# Gallus gallus CENPJ Uncharacterized protein

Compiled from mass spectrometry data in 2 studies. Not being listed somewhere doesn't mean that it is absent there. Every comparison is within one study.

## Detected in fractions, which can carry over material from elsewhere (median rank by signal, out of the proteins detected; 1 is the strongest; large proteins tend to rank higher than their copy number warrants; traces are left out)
* DT40 cells, chromatin  rank 620 of 5700 (1 study)

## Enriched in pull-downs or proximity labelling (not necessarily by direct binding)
* anti-GFP pull-down of PCM1-GFP vs IgG control pull-down — pull-downs of centriolar satellites from sucrose gradient fractions of chicken DT40 cells expressing PCM1-GFP — 760-fold (n=5)
* anti-GFP pull-down of PCM1-GFP vs IgG control pull-down, in CEP152 knockout cells — pull-downs of centriolar satellites from sucrose gradient fractions of chicken CEP152 knockout DT40 cells expressing PCM1-GFP — 240-fold (n=3)